PPP1R15B – Protein phosphatase 1 regulatory subunit 15B in Homo sapiens

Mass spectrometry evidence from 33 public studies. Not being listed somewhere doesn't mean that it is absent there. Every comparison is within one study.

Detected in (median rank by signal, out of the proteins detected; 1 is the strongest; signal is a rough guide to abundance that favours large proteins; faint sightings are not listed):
- OV81.2 cells	rank 2100 of 7200 (1 study)
- OVCAR-3 cells	rank 3000 of 7300 (1 study)
- HFFF-TERT fibroblasts (Homo sapiens with human cytomegalovirus)	rank 3000 of 5800 (1 study)
- OV231 cells	rank 3600 of 7200 (1 study)
- MCF7 cells	rank 4900 of 8700 (2 studies, 4600 to 5200)
- Flp-In T-REx 293 cells	rank 5000 of 8300 (1 study)
- HEK293 cells	rank 6700 of 11000 (1 study)
- D283 Med cells	rank 6700 of 9600 (1 study)

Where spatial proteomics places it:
- nuclear outer membrane-endoplasmic reticulum membrane network	HEK293 cells
- endoplasmic reticulum	HEK293 cells

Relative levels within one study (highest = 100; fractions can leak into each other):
- LCC2 cells 100, MCF7 cells 79, HCC1954 cells 66, HCC70 cells 61, down to BT-549 cells 50
- MCF7 cells 100, T47D cells 99, BT-20 cells 89, HCC1419 cells 88, down to CAL-51 cells 53
- SUM185PE cells 100, HCC1599 cells 76, MDA-MB-468 cells 64, HCC1937 cells 64, down to MDA-MB-231 cells 51

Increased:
- MG132 vs untreated, in wild type — mitochondria isolated from human HEK293 cells — 2× (n=3)
- hypoxia (1% O2, 1 week) vs normoxia (21% O2) — human HEK293 wild-type cells — 1.8× (n=3)
- MLN4924 (2 µM, 24 h) vs DMSO — human HEK293T cells — 1.9× (n=3)
- MG132 vs DMSO in complete medium — human HEK293T cells — 4.7× (n=4)
- MLN4924 vs DMSO in complete medium — human HEK293T cells — 2.9× (n=4)
- MG132 vs DMSO in cysteine-free medium — human HEK293T cells — 3× (n=4)
- MLN4924 vs DMSO in cysteine-free medium — human HEK293T cells — 2.1× (n=4)
- 8 uM Bortezomib (4 h) vs untreated, proliferative cells — human IMR90 lung fibroblasts — 3.1× (n=4)
- 8 uM Bortezomib (4 h) vs untreated, senescent cells — human IMR90 lung fibroblasts — 2.4× (n=4)
- pitavastatin plus GGPP vs pitavastatin alone, in BRAF-inhibitor resistant cells — human K029A melanoma cells — 1.5× (n=3)
- β-boswellic acid (50 µM, 48 h) vs untreated — human PC-3 prostate cancer cells — 1.7× (n=3)

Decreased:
- covalent PIN1 inhibitor CL41 vs DMSO — cultured human cells — 1.4× (n=2)
- DMAG-17 (3 days) vs untreated — proliferative early-passage human IMR90 lung fibroblasts — quantified only in untreated (n=3)
- iPSC 201B7 vs parental dermal fibroblasts — human induced pluripotent stem cells 201B7 vs human dermal fibroblasts HDF1388 in culture — 62× (n=3)
- pitavastatin (24 h) vs DMSO, in BRAF-inhibitor resistant cells — human K029A melanoma cells — 1.4× (n=3)
- MALAT1 knockdown vs negative control — human LM3 hepatocellular carcinoma cells — quantified only in control (n=3)
- compound T (48 h) vs DMSO — human LNCaP cells — 1.8× (n=3)
- long-term estrogen deprivation vs parental regular medium — human MCF7 breast cancer cells — 1.7× (n=3)
- PRLX-93936 (500 nM, 10 h) vs DMSO — human PANC-1 pancreatic cancer cells — 2.8× (n=3)

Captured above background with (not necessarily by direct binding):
- N-terminally tagged ULK1 proximity labeling vs HA-miniTURBO-GFP — miniTURBO proximity-labeling pull-downs from human cells stably expressing HA-miniTURBO constructs — 2× (n=3)
- N-terminally tagged ATG13 proximity labeling vs HA-miniTURBO-GFP — miniTURBO proximity-labeling pull-downs from human cells stably expressing HA-miniTURBO constructs — 2.5× (n=3)
- PP1alpha pull-down vs GFP alone — Strep-Tactin pull-downs from human HEK293 Flp-In T-REx cells stably expressing Strep-HA tagged bait proteins — quantified only in PP1alpha bait (n=3)
- wild-type iRhom2-3xHA pull-down vs GFP control — anti-HA immunoprecipitates from human HEK293 cells stably expressing GFP or HA-tagged mouse iRhom2 — quantified only in wild-type iRhom2 (n=3)
- HA-miniTurboID-DPP9 pull-down vs DPP9 knockout cells without bait — streptavidin pull-downs of biotinylated proteins from human HEK293 DPP9 knockout Flp-In T-REx cells — quantified only in mTB-DPP9 bait (n=3)
- FLAG-USP19 pull-down vs FLAG-MXRA8 pull-down — anti-FLAG pull-downs from human HEK293T cells — 2.3× (n=4)
- Kv1.3-TurboID fusion pull-down vs non-TurboID control pull-down — streptavidin pull-downs of biotinylated proteins from human Jurkat T cells — quantified only in Kv1.3-TurboID (n=3)
- APEX2-ULK1-K46I vs APEX2 alone, both tethered to mitochondria — APEX2 proximity-labelling streptavidin pull-downs from human U2OS Flp-In T-REx cells expressing mitochondria-anchored FRB-FIS1 — 3.3× (n=3)

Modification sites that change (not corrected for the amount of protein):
- S508 phosphorylation (Q5SWA1): MRTX1257 (24 h) vs DMSO — human NCI-H358 lung cancer cells — 1.4× lower (n=4)
- S508 and/or S510 phosphorylation (Q5SWA1): Salmonella infection (30 min) vs uninfected — human HCT116 cells — 2.2× lower (n=3)
- S508 and/or S510 phosphorylation (Q5SWA1): Salmonella infection (2 h) vs uninfected — human HCT116 cells — 4.7× lower (n=3)
- S508 and/or S510 phosphorylation (Q5SWA1): Salmonella infection for 2 h vs 30 min — human HCT116 cells — 2× lower (n=3)